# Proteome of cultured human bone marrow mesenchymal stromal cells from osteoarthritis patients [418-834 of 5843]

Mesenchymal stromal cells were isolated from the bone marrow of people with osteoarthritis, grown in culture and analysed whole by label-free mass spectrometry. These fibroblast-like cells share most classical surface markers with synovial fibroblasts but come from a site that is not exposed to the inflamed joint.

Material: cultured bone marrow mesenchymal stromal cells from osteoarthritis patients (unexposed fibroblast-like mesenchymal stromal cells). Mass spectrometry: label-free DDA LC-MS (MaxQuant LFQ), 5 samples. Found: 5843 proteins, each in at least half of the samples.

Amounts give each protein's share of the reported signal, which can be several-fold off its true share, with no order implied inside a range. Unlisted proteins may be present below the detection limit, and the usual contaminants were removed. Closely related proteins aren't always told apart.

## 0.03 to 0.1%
gene,protein
ACAA2,"3-ketoacyl-CoA thiolase, mitochondrial"
ACAT1,"Acetyl-CoA acetyltransferase, mitochondrial"
ADK,Adenosine kinase
ALDH1B1,"Aldehyde dehydrogenase X, mitochondrial"
ALDH7A1,Alpha-aminoadipic semialdehyde dehydrogenase
ANXA11,Annexin A11
ANXA4,Annexin A4
ANXA7,Annexin A7
APEX1,DNA repair nuclease/redox regulator APEX1
ARL6IP5,PRA1 family protein 3
ARPC4,Actin-related protein 2/3 complex subunit 4
ARPC5,Actin-related protein 2/3 complex subunit 5
ASNS,Asparagine synthetase [glutamine-hydrolyzing]
ATP2A2,Sarcoplasmic/endoplasmic reticulum calcium ATPase 2
ATP5PO,"ATP synthase peripheral stalk subunit OSCP, mitochondrial"
ATP6V1A,V-type proton ATPase catalytic subunit A
BANF1,Barrier-to-autointegration factor
BCAT1,"Branched-chain-amino-acid aminotransferase, cytosolic"
C1orf198,Uncharacterized protein C1orf198
CAPN1,Calpain-1 catalytic subunit
CAST,Calpastatin
CAVIN3,Caveolae-associated protein 3
CBR1,Carbonyl reductase [NADPH] 1
CCDC158,Coiled-coil domain-containing protein 158
CD44,CD44 antigen
CKB,Creatine kinase B-type
CLTA,Clathrin light chain A
CLTB,Clathrin light chain B
CMPK1,UMP-CMP kinase
COL11A1,Collagen alpha-1(XI) chain
COL14A1,Collagen alpha-1(XIV) chain
COL3A1,Collagen alpha-1(III) chain
COL5A1,Collagen alpha-1(V) chain
COTL1,Coactosin-like protein
CRTAP,Cartilage-associated protein
CSRP2,Cysteine and glycine-rich protein 2
CTNNB1,Catenin beta-1
CTPS1,CTP synthase 1
DDAH2,Putative hydrolase DDAH2
DHX9,ATP-dependent RNA helicase A
ECHS1,"Enoyl-CoA hydratase, mitochondrial"
EDIL3,EGF-like repeat and discoidin I-like domain-containing protein 3
EHD1,EH domain-containing protein 1
EIF2S1,Eukaryotic translation initiation factor 2 subunit 1
EIF4H,Eukaryotic translation initiation factor 4H
EIF5A/EIF5AL1,Eukaryotic translation initiation factor 5A-1
ENAH,Protein enabled homolog
ERP29,Endoplasmic reticulum resident protein 29
ERP44,Endoplasmic reticulum resident protein 44
FAM114A1,Protein NOXP20
FBN1,Fibrillin-1
GALNT1,Polypeptide N-acetylgalactosaminyltransferase 1
GLUD1,"Glutamate dehydrogenase 1, mitochondrial"
GNAI2,Guanine nucleotide-binding protein G(i) subunit alpha-2
GNB1,Guanine nucleotide-binding protein G(I)/G(S)/G(T) subunit beta-1
GNG12,Guanine nucleotide-binding protein G(I)/G(S)/G(O) subunit gamma-12
GOT1,"Aspartate aminotransferase, cytoplasmic"
GOT2,"Aspartate aminotransferase, mitochondrial"
HDGF,Hepatoma-derived growth factor
HLA-A,"HLA class I histocompatibility antigen, A alpha chain"
HNRNPA0,Heterogeneous nuclear ribonucleoprotein A0
HNRNPA3,Heterogeneous nuclear ribonucleoprotein A3
HNRNPH1,Heterogeneous nuclear ribonucleoprotein H
HNRNPR,Heterogeneous nuclear ribonucleoprotein R
HSD17B10,3-hydroxyacyl-CoA dehydrogenase type-2
HUWE1,E3 ubiquitin-protein ligase HUWE1
IDH2,"Isocitrate dehydrogenase [NADP], mitochondrial"
ILK,Scaffold protein ILK
ITGA11,Integrin alpha-11
LAMP1,Lysosome-associated membrane glycoprotein 1
LAP3,Cytosol aminopeptidase
LMNB2,Lamin-B2
LONP1,"Lon protease homolog, mitochondrial"
LTA4H,Leukotriene A-4 hydrolase
MACF1,Microtubule actin crosslinking factor 1
MACROH2A1,Core histone macro-H2A.1
MARS1,"Methionine--tRNA ligase, cytoplasmic"
MDH1,"Malate dehydrogenase, cytoplasmic"
MOGS,Mannosyl-oligosaccharide glucosidase
MPRIP,Myosin phosphatase Rho-interacting protein
MTHFD1,"C-1-tetrahydrofolate synthase, cytoplasmic"
MYL6B,Myosin light chain 6B
MYO1B,Unconventional myosin-Ib
NEXN,Nexilin
NIBAN1,Protein Niban 1
NNT,"NAD(P) transhydrogenase, mitochondrial"
NQO1,NAD(P)H dehydrogenase [quinone] 1
NSF,Vesicle-fusing ATPase
NUCB1,Nucleobindin-1
NUCB2,Nucleobindin-2
NUTF2,Nuclear transport factor 2
PALM2AKAP2,PALM2-AKAP2 fusion protein
PC,"Pyruvate carboxylase, mitochondrial"
PCMT1,Protein-L-isoaspartate(D-aspartate) O-methyltransferase
PDGFRB,Platelet-derived growth factor receptor beta
PDLIM2,PDZ and LIM domain protein 2
PDXK,Pyridoxal kinase
PFKL,"ATP-dependent 6-phosphofructokinase, liver type"
PLOD1,"Procollagen-lysine,2-oxoglutarate 5-dioxygenase 1"
PPA1,Inorganic pyrophosphatase
PRKAR1A,cAMP-dependent protein kinase type I-alpha regulatory subunit
PSMA1,Proteasome subunit alpha type-1
PSMA5,Proteasome subunit alpha type-5
PSMB2,Proteasome subunit beta type-2
PSMC1,26S proteasome regulatory subunit 4
PSMC2,26S proteasome regulatory subunit 7
PSMC4,26S proteasome regulatory subunit 6B
PSMC6,26S proteasome regulatory subunit 10B
PSMD1,26S proteasome non-ATPase regulatory subunit 1
PSMD11,26S proteasome non-ATPase regulatory subunit 11
RAB10,Ras-related protein Rab-10
RAI14,Ankycorbin
RAP1GDS1,Rap1 GTPase-GDP dissociation stimulator 1
RNPEP,Aminopeptidase B
RPL13A,Large ribosomal subunit protein uL13
RPL14,Large ribosomal subunit protein eL14
RPL21,Large ribosomal subunit protein eL21
RPL27,Large ribosomal subunit protein eL27
RPL31,Large ribosomal subunit protein eL31
RPL8,Large ribosomal subunit protein uL2
RPL9,Large ribosomal subunit protein uL6
RPLP2,Large ribosomal subunit protein P2
RPS20,Small ribosomal subunit protein uS10
RPS28,Small ribosomal subunit protein eS28
SEC24D,Protein transport protein Sec24D
SEC61B,Protein transport protein Sec61 subunit beta
SERBP1,SERPINE1 mRNA-binding protein 1
SERPINB6,Serpin B6
SH3BGRL3,SH3 domain-binding glutamic acid-rich-like protein 3
SLC25A3,Solute carrier family 25 member 3
SOD1,Superoxide dismutase [Cu-Zn]
ST13/ST13P5/ST13P4,Hsc70-interacting protein
SURF4,Surfeit locus protein 4
SYNPO2,Synaptopodin-2
TES,Testin
THY1,Thy-1 membrane glycoprotein
TMED10,Transmembrane emp24 domain-containing protein 10
TMEM43,Transmembrane protein 43
TPP1,Tripeptidyl-peptidase 1
TPT1,Translationally-controlled tumor protein
TUBA1A/TUBA3D/TUBA3C/…,Tubulin alpha-1A chain
TUBB3,Tubulin beta-3 chain
TXNRD1,"Thioredoxin reductase 1, cytoplasmic"
UBE2L3,Ubiquitin-conjugating enzyme E2 L3
UBE2N/UBE2NL,Ubiquitin-conjugating enzyme E2 N
UFM1,Ubiquitin-fold modifier 1
USO1,General vesicular transport factor p115
VAPA,Vesicle-associated membrane protein-associated protein A
VPS35,Vacuolar protein sorting-associated protein 35
XPO1,Exportin-1
YBX1,Y-box-binding protein 1

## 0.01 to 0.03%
gene,protein
A0A1W2PNV4,Actin-related protein 2/3 complex subunit 1A
ABCE1,ATP-binding cassette sub-family E member 1
ACAA1,"3-ketoacyl-CoA thiolase, peroxisomal"
ACADVL,"Very long-chain specific acyl-CoA dehydrogenase, mitochondrial"
ACOT2,"Acyl-coenzyme A thioesterase 2, mitochondrial"
ACOT9,"Acyl-coenzyme A thioesterase 9, mitochondrial"
ADD1,Alpha-adducin
ADD3,Gamma-adducin
AHCY,Adenosylhomocysteinase
AK2,"Adenylate kinase 2, mitochondrial"
AK3,"GTP:AMP phosphotransferase AK3, mitochondrial"
AK4,"Adenylate kinase 4, mitochondrial"
AKR1B1,Aldo-keto reductase family 1 member B1
ALDH2,"Aldehyde dehydrogenase, mitochondrial"
ANP32A,Acidic leucine-rich nuclear phosphoprotein 32 family member A
AP2A2,AP-2 complex subunit alpha-2
AP2M1,AP-2 complex subunit mu
AP3B1,AP-3 complex subunit beta-1
AP3D1,AP-3 complex subunit delta-1
APMAP,Adipocyte plasma membrane-associated protein
ARF1/ARF3,ADP-ribosylation factor 1
ARHGEF2,Rho guanine nucleotide exchange factor 2
ARPC3,Actin-related protein 2/3 complex subunit 3
ARSA,Arylsulfatase A
ASPH,Aspartyl/asparaginyl beta-hydroxylase
ATP2B4,Plasma membrane calcium-transporting ATPase 4
ATP5PB,"ATP synthase peripheral stalk subunit b, mitochondrial"
ATP6V1B2,"V-type proton ATPase subunit B, brain isoform"
BCAP31,B-cell receptor-associated protein 31
BSG,Basigin
BTF3L4,Transcription factor BTF3 homolog 4
BZW1,eIF5-mimic protein 2
C1QBP,"Complement component 1 Q subcomponent-binding protein, mitochondrial"
CAPZA1,F-actin-capping protein subunit alpha-1
CCN2,CCN family member 2
CD59,CD59 glycoprotein
CDC37,Hsp90 co-chaperone Cdc37
CLIP1,CAP-Gly domain-containing linker protein 1
CNDP2,Cytosolic non-specific dipeptidase
CNP,"2',3'-cyclic-nucleotide 3'-phosphodiesterase"
CNPY2,Protein canopy homolog 2
COL5A2,Collagen alpha-2(V) chain
COPE,Coatomer subunit epsilon
COX4I1,"Cytochrome c oxidase subunit 4 isoform 1, mitochondrial"
COX5B,"Cytochrome c oxidase subunit 5B, mitochondrial"
CPNE1,Copine-1
CSTB,Cystatin-B
CTNND1,Catenin delta-1
CTSZ,Cathepsin Z
CUTA,Protein CutA
CYB5R1,NADH-cytochrome b5 reductase 1
CYFIP1,Cytoplasmic FMR1-interacting protein 1
DBNL,Drebrin-like protein
DDOST,Dolichyl-diphosphooligosaccharide--protein glycosyltransferase 48 kDa subunit
DDX5,Probable ATP-dependent RNA helicase DDX5
DDX6,Probable ATP-dependent RNA helicase DDX6
DECR1,"2,4-dienoyl-CoA reductase [(3E)-enoyl-CoA-producing], mitochondrial"
DLD,"Dihydrolipoyl dehydrogenase, mitochondrial"
DLST,"Dihydrolipoyllysine-residue succinyltransferase component of 2-oxoglutarate dehydrogenase complex, mitochondrial"
DNM1L,Dynamin-1-like protein
DNM2,Dynamin-2
DST,Dystonin
DYNC1I2,Cytoplasmic dynein 1 intermediate chain 2
DYNC1LI2,Cytoplasmic dynein 1 light intermediate chain 2
ECPAS,Proteasome adapter and scaffold protein ECM29
EIF2S2,Eukaryotic translation initiation factor 2 subunit 2
EIF3B,Eukaryotic translation initiation factor 3 subunit B
EIF3C/EIF3CL,Eukaryotic translation initiation factor 3 subunit C
EIF3E,Eukaryotic translation initiation factor 3 subunit E
EIF3F,Eukaryotic translation initiation factor 3 subunit F
EIF3L,Eukaryotic translation initiation factor 3 subunit L
EIF4B,Eukaryotic translation initiation factor 4B
EIF4G2,Eukaryotic translation initiation factor 4 gamma 2
EIF5,Eukaryotic translation initiation factor 5
EIF5B,Eukaryotic translation initiation factor 5B
ELOB,Elongin-B
EMD,Emerin
ENO2,Gamma-enolase
ERGIC1,Endoplasmic reticulum-Golgi intermediate compartment protein 1
ERH,Enhancer of rudimentary homolog
ERO1A,ERO1-like protein alpha
ESYT2,Extended synaptotagmin-2
ETFB,Electron transfer flavoprotein subunit beta
FAM120A,Constitutive coactivator of PPAR-gamma-like protein 1
FARSB,Phenylalanine--tRNA ligase beta subunit
FAU,Ubiquitin-like FUBI-ribosomal protein eS30 fusion protein
FBLIM1,Filamin-binding LIM protein 1
FH,"Fumarate hydratase, mitochondrial"
FKBP2,Peptidyl-prolyl cis-trans isomerase FKBP2
FKBP3,Peptidyl-prolyl cis-trans isomerase FKBP3
FLII,Protein flightless-1 homolog
FSTL1,Follistatin-related protein 1
G3BP1,Ras GTPase-activating protein-binding protein 1
GAA,Lysosomal alpha-glucosidase
GART,Trifunctional purine biosynthetic protein adenosine-3
GBA1,Lysosomal acid glucosylceramidase
GLB1,Beta-galactosidase
GLG1,Golgi apparatus protein 1
GLO1,Lactoylglutathione lyase
GNB4,Guanine nucleotide-binding protein subunit beta-4
GOLGA3,Golgin subfamily A member 3
GPX8,Probable glutathione peroxidase 8
GRHPR,Glyoxylate reductase/hydroxypyruvate reductase
GSPT1,Eukaryotic peptide chain release factor GTP-binding subunit ERF3A
GSR,"Glutathione reductase, mitochondrial"
HEBP1,Heme-binding protein 1
HEXB,Beta-hexosaminidase subunit beta
HGS,Hepatocyte growth factor-regulated tyrosine kinase substrate
HNRNPL,Heterogeneous nuclear ribonucleoprotein L
HNRNPUL2,Heterogeneous nuclear ribonucleoprotein U-like protein 2
HSD17B12,Very-long-chain 3-oxoacyl-CoA reductase
HSD17B4,Peroxisomal multifunctional enzyme type 2
HSPE1,"10 kDa heat shock protein, mitochondrial"
IARS2,"Isoleucine--tRNA ligase, mitochondrial"
IGF2BP2,Insulin-like growth factor 2 mRNA-binding protein 2
ILF2,Interleukin enhancer-binding factor 2
IMPDH2,Inosine-5'-monophosphate dehydrogenase 2
INF2,Inverted formin-2
IPO7,Importin-7
ITGA5,Integrin alpha-5
ITGB5,Integrin beta-5
KARS1,Lysine--tRNA ligase
KCTD12,BTB/POZ domain-containing protein KCTD12
KHDRBS1,"KH domain-containing, RNA-binding, signal transduction-associated protein 1"
KLC1,Kinesin light chain 1
LGALS3,Galectin-3
LIMCH1,LIM and calponin homology domains-containing protein 1
LMAN1,Protein ERGIC-53
LMAN2,Vesicular integral-membrane protein VIP36
LMNB1,Lamin-B1
LRRC47,Leucine-rich repeat-containing protein 47
MANF,Mesencephalic astrocyte-derived neurotrophic factor
MAPRE1,Microtubule-associated protein RP/EB family member 1
ME1,NADP-dependent malic enzyme
MOB4,MOB-like protein phocein
MT-CO2,Cytochrome c oxidase subunit 2
MTDH,Protein LYRIC
MTPN,Myotrophin
MYH11,Myosin-11
MYH14,Myosin-14
MYO1D,Unconventional myosin-Id
NAGK,N-acetyl-D-glucosamine kinase
NANS,N-acetylneuraminate-9-phosphate synthase
NAP1L1,Nucleosome assembly protein 1-like 1
NDRG1,Protein NDRG1
NDUFS1,"NADH-ubiquinone oxidoreductase 75 kDa subunit, mitochondrial"
NEK7,Serine/threonine-protein kinase Nek7
NONO,Non-POU domain-containing octamer-binding protein
NOP58,Nucleolar protein 58
OAT,"Ornithine aminotransferase, mitochondrial"
OGDH,2-oxoglutarate dehydrogenase complex component E1
OTUB1,Ubiquitin thioesterase OTUB1
OXSR1,Serine/threonine-protein kinase OSR1
P3H3,Prolyl 3-hydroxylase 3
PA2G4,Proliferation-associated protein 2G4
PAICS,Bifunctional phosphoribosylaminoimidazole carboxylase/phosphoribosylaminoimidazole succinocarboxamide synthetase
PAK2,Serine/threonine-protein kinase PAK 2
PARVA,Alpha-parvin
PCYOX1,Prenylcysteine oxidase 1
PEA15,Astrocytic phosphoprotein PEA-15
PEPD,Xaa-Pro dipeptidase
PGM3,Phosphoacetylglucosamine mutase
PGRMC2,Membrane-associated progesterone receptor component 2
PICALM,Phosphatidylinositol-binding clathrin assembly protein
PITRM1,"Presequence protease, mitochondrial"
PLBD2,Putative phospholipase B-like 2
PLOD3,Multifunctional procollagen lysine hydroxylase and glycosyltransferase LH3
PLXNB2,Plexin-B2
PML,Protein PML
POLD4,DNA polymerase delta subunit 4
PRAF2,PRA1 family protein 2
PRPF8,Pre-mRNA-processing-splicing factor 8
PRPS1,Ribose-phosphate pyrophosphokinase 1
PSMA2,Proteasome subunit alpha type-2
PSMA6,Proteasome subunit alpha type-6
PSMA7,Proteasome subunit alpha type-7
PSMB1,Proteasome subunit beta type-1
PSMC3,26S proteasome regulatory subunit 6A
PSMC5,26S proteasome regulatory subunit 8
PSMD13,26S proteasome non-ATPase regulatory subunit 13
PSMD3,26S proteasome non-ATPase regulatory subunit 3
PSMD5,26S proteasome non-ATPase regulatory subunit 5
PSMD6,26S proteasome non-ATPase regulatory subunit 6
PSME1,Proteasome activator complex subunit 1
PTK7,Inactive tyrosine-protein kinase 7
PXN,Paxillin
PYCR1,"Pyrroline-5-carboxylate reductase 1, mitochondrial"
QARS1,Glutamine--tRNA ligase
RAB11B,Ras-related protein Rab-11B
RAB23,Ras-related protein Rab-23
RAB2A,Ras-related protein Rab-2A
RAB7A,Ras-related protein Rab-7a
RAPH1,Ras-associated and pleckstrin homology domains-containing protein 1
RELA,Transcription factor p65
REXO2,"Oligoribonuclease, mitochondrial"
RPL19,Large ribosomal subunit protein eL19
RPL23,Large ribosomal subunit protein uL14
RPL24,Large ribosomal subunit protein eL24
RPL28,Large ribosomal subunit protein eL28
RPL29,Large ribosomal subunit protein eL29
RPL32,Large ribosomal subunit protein eL32
RPL34,Large ribosomal subunit protein eL34
RPL35,Large ribosomal subunit protein uL29
RPL35A,Large ribosomal subunit protein eL33
RPL36,Large ribosomal subunit protein eL36
RPS10,
RPS15A,Small ribosomal subunit protein uS8
RPS17,Small ribosomal subunit protein eS17
RPS21,Small ribosomal subunit protein eS21
RPS25,Small ribosomal subunit protein eS25
RPS26/RPS26P11,Small ribosomal subunit protein eS26
RSU1,Ras suppressor protein 1
RTRAF,"RNA transcription, translation and transport factor protein"
RUVBL1,RuvB-like 1
S100A10,Protein S100-A10
S100A13,Protein S100-A13
SAR1A,Small COPII coat GTPase SAR1A
SCARB2,Lysosome membrane protein 2
SCFD1,Sec1 family domain-containing protein 1
SCP2,Sterol carrier protein 2
SDHA,"Succinate dehydrogenase [ubiquinone] flavoprotein subunit, mitochondrial"
SEC13,Protein SEC13 homolog
SEC22B,Vesicle-trafficking protein SEC22b
SEC61A1,Protein transport protein Sec61 subunit alpha isoform 1
SF3B1,Splicing factor 3B subunit 1
SFN,14-3-3 protein sigma
SFXN1,Sideroflexin-1
SFXN3,Sideroflexin-3
SH3BGRL,Adapter SH3BGRL
SH3GL1,Endophilin-A2
SLC1A5,Neutral amino acid transporter B(0)
SLC25A24,Mitochondrial adenyl nucleotide antiporter SLC25A24
SNRNP200,U5 small nuclear ribonucleoprotein 200 kDa helicase
SQOR,"Sulfide:quinone oxidoreductase, mitochondrial"
SRI,Sorcin
SSB,Lupus La protein
SSBP1,"Single-stranded DNA-binding protein, mitochondrial"
SSR1,Translocon-associated protein subunit alpha
STOML2,"Stomatin-like protein 2, mitochondrial"
STRAP,Serine-threonine kinase receptor-associated protein
STT3A,Dolichyl-diphosphooligosaccharide--protein glycosyltransferase subunit STT3A
SUN2,SUN domain-containing protein 2
SYNE1,Nesprin-1
TFG,Protein TFG
THBS2,Thrombospondin-2
TMED9,Transmembrane emp24 domain-containing protein 9
TMEM109,Voltage-gated monoatomic cation channel TMEM109
TMOD3,Tropomodulin-3
TNPO1,Transportin-1
TNS3,Tensin-3
TOM1,Target of Myb1 membrane trafficking protein
TOMM70,Mitochondrial import receptor subunit TOM70
TPP2,Tripeptidyl-peptidase 2
TPR,Nucleoprotein TPR
TRIM25,E3 ubiquitin/ISG15 ligase TRIM25
TRIM28,Transcription intermediary factor 1-beta
TUBB8,Tubulin beta-8 chain
UBA6,Ubiquitin-like modifier-activating enzyme 6
UBE2V1,Ubiquitin-conjugating enzyme E2 variant 1
UBR4,E3 ubiquitin-protein ligase UBR4
UQCRC1,"Cytochrome b-c1 complex subunit 1, mitochondrial"
USP14,Ubiquitin carboxyl-terminal hydrolase 14
USP9X,Ubiquitin carboxyl-terminal hydrolase 9X
VASP,Vasodilator-stimulated phosphoprotein
XPNPEP1,Xaa-Pro aminopeptidase 1
XPOT,Exportin-T